SM 18:1;O2/17:0

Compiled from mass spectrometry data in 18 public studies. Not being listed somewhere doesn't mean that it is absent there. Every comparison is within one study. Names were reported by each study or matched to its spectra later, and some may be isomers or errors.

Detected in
• blood plasma (Homo sapiens) — 2 studies
• blood plasma (Mus musculus) — 2 studies
• dedifferentiated liposarcoma cells (Homo sapiens) — 1 study
• Jurkat cells (Homo sapiens) — 1 study
• activated T cell blasts (Homo sapiens) — 1 study
• brain (Mesocricetus auratus) — 1 study
• lung (Mus musculus) — 1 study
• lung (Mus musculus with Mycobacterium tuberculosis) — 1 study
• adipose tissue (Mus musculus) — 1 study
• inguinal adipose tissue (Mus musculus) — 1 study
• perigonadal adipose tissue (Mus musculus) — 1 study
• mPDAC1 cells (Mus musculus) — 1 study
• pancreatic cancer cells (Mus musculus) — 1 study
• cerebral cortex (Mus musculus) — 1 study
• extensor digitorum longus muscle (Mus musculus) — 1 study
• soleus muscle (Mus musculus) — 1 study
• blood serum (Mus musculus) — 1 study
• CD4+ T cells (Mus musculus) — 1 study
• spleen (Myotis lucifugus) — 1 study
• spleen (Myotis lucifugus with Pseudogymnoascus destructans) — 1 study
• white adipose tissue (Myotis lucifugus) — 1 study

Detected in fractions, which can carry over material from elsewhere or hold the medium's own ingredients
• frontal cortex, extracellular vesicles (Homo sapiens) — 1 study
• heart, mitochondria (Mus musculus) — 1 study

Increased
• blood plasma of male C57BL/6 mice | high-fat diet for 10 weeks vs chow diet, both in adult mice | 2× (n=10)

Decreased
• in vitro differentiated CD4+ T cells from wild-type C57BL/6 mice | Th17 conditions vs no added cytokines, wild type | 2.8× (n=3)